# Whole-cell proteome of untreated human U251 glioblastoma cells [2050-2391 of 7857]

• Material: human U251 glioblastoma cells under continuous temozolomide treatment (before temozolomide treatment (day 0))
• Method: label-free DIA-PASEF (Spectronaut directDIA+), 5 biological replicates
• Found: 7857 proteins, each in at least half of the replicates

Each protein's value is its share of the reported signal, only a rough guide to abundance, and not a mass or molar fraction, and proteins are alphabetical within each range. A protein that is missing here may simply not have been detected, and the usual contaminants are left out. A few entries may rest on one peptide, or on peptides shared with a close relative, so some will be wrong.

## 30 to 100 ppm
Aladin (AAAS); Angio-associated migratory cell protein (AAMP); Protein AAR2 homolog (AAR2); ATP-binding cassette sub-family C member 3 (ABCC3); Actin-binding LIM protein 1 (ABLIM1); Adenylate cyclase type 6 (ADCY6); Activity-dependent neuroprotector homeobox protein (ADNP); ADP-dependent glucokinase (ADPGK).
Alkyldihydroxyacetonephosphate synthase, peroxisomal (AGPS); Ferroptosis suppressor protein 1 (AIFM2); A-kinase anchor protein 12 (AKAP12); Aldehyde dehydrogenase X, mitochondrial (ALDH1B1); Methylmalonate-semialdehyde/malonate-semialdehyde dehydrogenase [acylating], mitochondrial (ALDH6A1); Dolichyl-phosphate beta-glucosyltransferase (ALG5); RNA demethylase ALKBH5 (ALKBH5); Ankyrin repeat and sterile alpha motif domain-containing protein 1B (ANKS1B).
tRNA endonuclease ANKZF1 (ANKZF1); Annexin A3 (ANXA3); AP-1 complex subunit gamma-1 (AP1G1); MICOS complex subunit MIC26 (APOO); RNA helicase aquarius (AQR); Serine/threonine-protein kinase A-Raf (ARAF); Arginine and glutamate-rich protein 1 (ARGLU1); ADP-ribosylation factor-like protein 3 (ARL3).
ADP-ribosylation factor-like protein 6-interacting protein 6 (ARL6IP6); Damage-control phosphatase ARMT1 (ARMT1); Histone chaperone ASF1A (ASF1A); Autophagy-related protein 9A (ATG9A); Plasma membrane calcium-transporting ATPase 4 (ATP2B4); V-type proton ATPase subunit d 1 (ATP6V0D1); V-type proton ATPase subunit D (ATP6V1D); Ataxin-2 (ATXN2).
Ataxin-7-like protein 3B (ATXN7L3B); Tyrosine-protein kinase receptor UFO (AXL); BAG family molecular chaperone regulator 2 (BAG2); Basal cell adhesion molecule (BCAM); Breast cancer anti-estrogen resistance protein 1 (BCAR1); Pre-mRNA-splicing factor SPF27 (BCAS2); BRCA2 and CDKN1A-interacting protein (BCCIP); Bleomycin hydrolase (BLMH).
Ribosome biogenesis protein BMS1 homolog (BMS1); Bystin (BYSL); UPF0488 protein C8orf33 (C8orf33); Caspase-1 (CASP1); E3 ubiquitin-protein ligase CBL (CBL); Coiled-coil and C2 domain-containing protein 1A (CC2D1A); Coiled-coil domain-containing protein 12 (CCDC12); Copper chaperone for superoxide dismutase (CCS).
CD70 antigen (CD70); Cell division cycle protein 20 homolog (CDC20); Centrosomal protein of 170 kDa (CEP170); Chromodomain-helicase-DNA-binding protein 1 (CHD1); Charged multivesicular body protein 3 (CHMP3); Protein CIP2A (CIP2A); Citron Rho-interacting kinase (CIT); CLIP-associating protein 1 (CLASP1).
Chloride channel CLIC-like protein 1 (CLCC1); Mitochondrial disaggregase (CLPB); Collagen alpha-1(VI) chain (COL6A1); Coronin-7 (CORO7); Cytochrome c oxidase subunit 6A1, mitochondrial (COX6A1); Cleavage and polyadenylation specificity factor subunit 3 (CPSF3); C-terminal-binding protein 2 (CTBP2); Spliceosome-associated protein CWC15 homolog (CWC15).
DDB1- and CUL4-associated factor 1 (DCAF1); DDB1- and CUL4-associated factor 13 (DCAF13); DDB1- and CUL4-associated factor 7 (DCAF7); DDB1- and CUL4-associated factor 8 (DCAF8); DCN1-like protein 1 (DCUN1D1); DET1- and DDB1-associated protein 1 (DDA1); Probable ATP-dependent RNA helicase DDX41 (DDX41); Derlin-1 (DERL1).
Disco-interacting protein 2 homolog B (DIP2B); Dipeptidyl peptidase 9 (DPP9); D-aminoacyl-tRNA deacylase 1 (DTD1); Dual specificity protein phosphatase 12 (DUSP12); Ethylmalonyl-CoA decarboxylase (ECHDC1); Translation initiation factor eIF2B subunit alpha (EIF2B1); Translation initiation factor eIF2B subunit delta (EIF2B4); Eukaryotic initiation factor 4A-II (EIF4A2).
Epidermal growth factor receptor substrate 15-like 1 (EPS15L1); DNA excision repair protein ERCC-6-like (ERCC6L); ERO1-like protein beta (ERO1B); Persulfide dioxygenase ETHE1, mitochondrial (ETHE1); EVI5-like protein (EVI5L); Exosome complex component CSL4 (EXOSC1); Exosome complex component RRP40 (EXOSC3); Exosome complex component RRP41 (EXOSC4).
Histone-lysine N-methyltransferase EZH2 (EZH2); Protein FAM136A (FAM136A); Protein FAM98B (FAM98B); Fatty acyl-CoA reductase 1 (FAR1); F-box only protein 22 (FBXO22); Four and a half LIM domains protein 3 (FHL3); FLYWCH family member 2 (FLYWCH2); Formin-binding protein 1-like (FNBP1L).
tRNA (cytidine(32)/guanosine(34)-2'-O)-methyltransferase (FTSJ1); RNA-binding protein FXR2 (FXR2); Large ribosomal subunit protein mL64 (GADD45GIP1); UDP-glucose 4-epimerase (GALE); Lysosomal acid glucosylceramidase (GBA1); ATPase GET3 (GET3); PDZ domain-containing protein GIPC1 (GIPC1); Gap junction alpha-1 protein (GJA1).
Glutamine synthetase (GLUL); GMP reductase 2 (GMPR2); Guanine nucleotide-binding protein G(o) subunit alpha (GNAO1); Guanine nucleotide-binding protein G(q) subunit alpha (GNAQ); Guanine nucleotide-binding protein G(I)/G(S)/G(O) subunit gamma-10 (GNG10); Golgin subfamily A member 2 (GOLGA2); Golgin subfamily A member 4 (GOLGA4); Protein GOLM2 (GOLM2).
Glycerol-3-phosphate dehydrogenase 1-like protein (GPD1L); G-protein-signaling modulator 1 (GPSM1); Glycogen synthase kinase-3 beta (GSK3B); Glutathione S-transferase Mu 2 (GSTM2); General transcription factor 3C polypeptide 2 (GTF3C2); General transcription factor 3C polypeptide 4 (GTF3C4); Glycogen [starch] synthase, muscle (GYS1); Histone H1.10 (H1-10).
2-hydroxyacyl-CoA lyase 1 (HACL1); HBS1-like protein (HBS1L); Histone deacetylase 1 (HDAC1); Haloacid dehalogenase-like hydrolase domain-containing 5 (HDHD5); HEAT repeat-containing protein 3 (HEATR3); Protein HEXIM1 (HEXIM1); Huntingtin-interacting protein 1 (HIP1); Hyaluronan mediated motility receptor (HMMR).
Heme oxygenase 2 (HMOX2); Histone PARylation factor 1 (HPF1); 17S U2 SnRNP complex component HTATSF1 (HTATSF1); Serine protease HTRA2, mitochondrial (HTRA2); Hyaluronidase-2 (HYAL2); Immunoglobulin-binding protein 1 (IGBP1); Scaffold protein ILK (ILK); Inverted formin-2 (INF2).
Interferon regulatory factor 2-binding protein 2 (IRF2BP2); Isochorismatase domain-containing protein 1 (ISOC1); Inosine triphosphate pyrophosphatase (ITPA); Protein ITPRID2 (ITPRID2); Isovaleryl-CoA dehydrogenase, mitochondrial (IVD); Protein IWS1 homolog (IWS1); Junctional adhesion molecule C (JAM3); Lysine-specific demethylase 3B (KDM3B).
Uncharacterized protein KIAA2013 (KIAA2013); Kinesin-like protein KIF11 (KIF11); Kinesin light chain 2 (KLC2); Importin subunit alpha-4 (KPNA3); La-related protein 7 (LARP7); L-lactate dehydrogenase A chain (LDHA); Mitochondrial proton/calcium exchanger protein (LETM1); Large subunit GTPase 1 homolog (LSG1).
Leucine zipper protein 1 (LUZP1); Leucine zipper transcription factor-like protein 1 (LZTFL1); m-AAA protease-interacting protein 1, mitochondrial (MAIP1); Microtubule-associated protein 1S (MAP1S); Mitogen-activated protein kinase kinase kinase 7 (MAP3K7); Mitogen-activated protein kinase kinase kinase kinase 4 (MAP4K4); MAP7 domain-containing protein 1 (MAP7D1); Mitogen-activated protein kinase 3 (MAPK3).
Methylcrotonoyl-CoA carboxylase subunit alpha, mitochondrial (MCCC1); Mediator of DNA damage checkpoint protein 1 (MDC1); MICOS complex subunit MIC13 (MICOS13); Molybdopterin synthase sulfur carrier subunit (MOCS2); DNA-3-methyladenine glycosylase (MPG); M-phase phosphoprotein 6 (MPHOSPH6); M-phase phosphoprotein 8 (MPHOSPH8); Double-strand break repair protein MRE11 (MRE11).
Large ribosomal subunit protein uL10m (MRPL10); Large ribosomal subunit protein uL13m (MRPL13); Large ribosomal subunit protein uL18m (MRPL18); Large ribosomal subunit protein mL41 (MRPL41); Small ribosomal subunit protein uS10m (MRPS10); Small ribosomal subunit protein mS23 (MRPS23); Small ribosomal subunit protein mS27 (MRPS27); Small ribosomal subunit protein bS6m (MRPS6).
NAD kinase 2, mitochondrial (NADK2); Alpha-N-acetylglucosaminidase (NAGLU); Next to BRCA1 gene 1 protein (NBR1); SH2/SH3 adapter protein NCK1 (NCK1); NADH dehydrogenase [ubiquinone] iron-sulfur protein 6, mitochondrial (NDUFS6); E3 ubiquitin-protein ligase NEDD4-like (NEDD4L); Cysteine desulfurase (NFS1); MKI67 FHA domain-interacting nucleolar phosphoprotein (NIFK).
NK-tumor recognition protein (NKTR); 60S ribosomal export protein NMD3 (NMD3); Nicotinamide/nicotinic acid mononucleotide adenylyltransferase 1 (NMNAT1); Nucleolar complex protein 2 homolog (NOC2L); Nucleolar protein 6 (NOL6); Cytosolic purine 5'-nucleotidase (NT5C2); Diphosphoinositol polyphosphate phosphohydrolase 1 (NUDT3); FMR1-interacting protein NUFIP2 (NUFIP2).
Nuclear pore complex protein Nup153 (NUP153); Nucleoredoxin (NXN); Prolyl 3-hydroxylase OGFOD1 (OGFOD1); Prolyl 3-hydroxylase 1 (P3H1); Platelet-activating factor acetylhydrolase IB subunit alpha1 (PAFAH1B3); Serine/threonine-protein kinase PAK 4 (PAK4); Poly(A) polymerase alpha (PAPOLA); Probable proline--tRNA ligase, mitochondrial (PARS2).
PCI domain-containing protein 2 (PCID2); Phosducin-like protein 3 (PDCL3); Retinal rod rhodopsin-sensitive cGMP 3',5'-cyclic phosphodiesterase subunit delta (PDE6D); Peptide deformylase, mitochondrial (PDF); Protein disulfide-isomerase A5 (PDIA5); PDZ and LIM domain protein 5 (PDLIM5); [Pyruvate dehydrogenase [acetyl-transferring]]-phosphatase 1, mitochondrial (PDP1); Pyridoxal-dependent decarboxylase domain-containing protein 1 (PDXDC1).
ATP-dependent 6-phosphofructokinase, liver type (PFKL); Profilin-2 (PFN2); Phosphoglucomutase-like protein 5 (PGM5); Peptidyl-prolyl cis-trans isomerase NIMA-interacting 4 (PIN4); Putative phospholipase B-like 2 (PLBD2); 5'-3' exonuclease PLD3 (PLD3); Xaa-Arg dipeptidase (PM20D2); Phosphomevalonate kinase (PMVK).
Pogo transposable element with ZNF domain (POGZ); DNA polymerase delta subunit 2 (POLD2); Polymerase delta-interacting protein 2 (POLDIP2); DNA polymerase lambda (POLL); DNA-directed RNA polymerase I subunit RPA1 (POLR1A); DNA-directed RNA polymerase I subunit RPA34 (POLR1G); Inorganic pyrophosphatase 2, mitochondrial (PPA2); Protein phosphatase 1A (PPM1A).
Protein phosphatase 1B (PPM1B); Serine/threonine-protein phosphatase PP1-gamma catalytic subunit (PPP1CC); Protein phosphatase 1 regulatory subunit 7 (PPP1R7); Serine/threonine-protein phosphatase 6 catalytic subunit (PPP6C); PRA1 family protein 2 (PRAF2); Protein PRRC2A (PRRC2A); Protein PRRC2C (PRRC2C); Proteasome subunit beta type-9 (PSMB9).
Small ribosomal subunit protein mS39 (PTCD3); Putative peptidyl-tRNA hydrolase PTRHD1 (PTRHD1); Pyrroline-5-carboxylate reductase 1, mitochondrial (PYCR1); Rab-like protein 3 (RABL3); Ankycorbin (RAI14); Rap1 GTPase-GDP dissociation stimulator 1 (RAP1GDS1); Splicing factor 45 (RBM17); RNA-binding motif, single-stranded-interacting protein 1 (RBMS1).
RCC1-like G exchanging factor-like protein (RCC1L); Replication factor C subunit 3 (RFC3); Man(5)GlcNAc(2)-PP-dolichol translocation protein RFT1 (RFT1); Regulator of microtubule dynamics protein 1 (RMDN1); Ribonuclease H2 subunit A (RNASEH2A); Ribonuclease H2 subunit C (RNASEH2C); E3 ubiquitin-protein ligase RNF126 (RNF126); Ribose-5-phosphate isomerase (RPIA).
Small ribosomal subunit protein eS24 (RPS24); Ribosomal protein S6 kinase alpha-5 (RPS6KA5); RUN and FYVE domain-containing protein 1 (RUFY1); Phosphatidylinositol-3-phosphatase SAC1 (SACM1L); SAP30-binding protein (SAP30BP); NAD(+) hydrolase SARM1 (SARM1); Secretory carrier-associated membrane protein 1 (SCAMP1); Sec1 family domain-containing protein 1 (SCFD1).
Protein SCO1 homolog, mitochondrial (SCO1); N-terminal kinase-like protein (SCYL1); Protein SDA1 homolog (SDAD1); Syntenin-1 (SDCBP); 45 kDa calcium-binding protein (SDF4); Signal peptidase complex catalytic subunit SEC11A (SEC11A); SEC14-like protein 1 (SEC14L1); Protein transport protein Sec16A (SEC16A).
SEC23-interacting protein (SEC23IP); Protein transport protein Sec24A (SEC24A); Sentrin-specific protease 3 (SENP3); Serpin B6 (SERPINB6); Serpin H1 (SERPINH1); Sideroflexin-3 (SFXN3); Endophilin-B2 (SH3GLB2); SH3 domain-containing kinase-binding protein 1 (SH3KBP1).
Nucleotide exchange factor SIL1 (SIL1); Solute carrier family 12 member 7 (SLC12A7); Mitochondrial dicarboxylate carrier (SLC25A10); ADP/ATP translocase 1 (SLC25A4); Structural maintenance of chromosomes protein 6 (SMC6); Synaptosomal-associated protein 23 (SNAP23); U2 small nuclear ribonucleoprotein B'' (SNRPB2); Sorting nexin-1 (SNX1).
Sorting nexin-17 (SNX17); SPARC (SPARC); Sequestosome-1 (SQSTM1); SRSF protein kinase 1 (SRPK1); Sulfiredoxin-1 (SRXN1); Switch-associated protein 70 (SWAP70); Synemin (SYNM); Synaptophysin-like protein 1 (SYPL1).
TBC1 domain family member 15 (TBC1D15); TBC1 domain family member 4 (TBC1D4); Telomeric repeat-binding factor 2-interacting protein 1 (TERF2IP); Testis-expressed protein 264 (TEX264); Dimethyladenosine transferase 1, mitochondrial (TFB1M); Transforming growth factor beta-1 proprotein (TGFB1); THO complex subunit 2 (THOC2); THO complex subunit 6 (THOC6).
Nucleolysin TIAR (TIAL1); Fructose-2,6-bisphosphatase TIGAR (TIGAR); Mitochondrial import inner membrane translocase subunit Tim8 B (TIMM8B); Tight junction protein 1 (TJP1); Transmembrane protein 106B (TMEM106B); Transmembrane protein 263 (TMEM263); Sigma intracellular receptor 2 (TMEM97); Thioredoxin-related transmembrane protein 4 (TMX4).
TOG array regulator of axonemal microtubules protein 2 (TOGARAM2); TP53-binding protein 1 (TP53BP1); TNF receptor-associated factor 6 (TRAF6); Translin-associated protein X (TSNAX); Tetratricopeptide repeat protein 1 (TTC1); Tubulin alpha-3C chain (TUBA3C/TUBA3D); Ubiquitin-associated domain-containing protein 2 (UBAC2); Ubiquitin-conjugating enzyme E2 B (UBE2B).
E3 ubiquitin-protein ligase UBR5 (UBR5); UBX domain-containing protein 7 (UBXN7); Uridine-cytidine kinase 2 (UCK2); E3 ubiquitin-protein ligase UHRF1 (UHRF1); Protein unc-119 homolog B (UNC119B); Protein unc-45 homolog A (UNC45A); Uracil-DNA glycosylase (UNG); Cytochrome b-c1 complex subunit 7 (UQCRB).
U3 small nucleolar RNA-associated protein 14 homolog A (UTP14A); Vesicle-associated membrane protein 7 (VAMP7); Protein virilizer homolog (VIRMA); Vacuolar protein sorting-associated protein 16 homolog (VPS16); Vacuolar protein sorting-associated protein 45 (VPS45); Vacuolar protein sorting-associated protein 4A (VPS4A); WW domain-binding protein 11 (WBP11); WW domain-binding protein 2 (WBP2).
WD repeat-containing protein 36 (WDR36); WD repeat-containing protein 44 (WDR44); WD repeat-containing protein 54 (WDR54); WD repeat-containing protein 74 (WDR74); WAS/WASL-interacting protein family member 1 (WIPF1); ATP-dependent zinc metalloprotease YME1L1 (YME1L1); 3'-5' RNA helicase YTHDC2 (YTHDC2); Zinc finger CCCH domain-containing protein 15 (ZC3H15).
Zinc finger C3HC-type protein 1 (ZC3HC1); Zinc finger CCHC domain-containing protein 8 (ZCCHC8); AN1-type zinc finger protein 5 (ZFAND5); Zinc finger protein 22 (ZNF22); Talanin (ZNF365); Zinc finger protein 638 (ZNF638).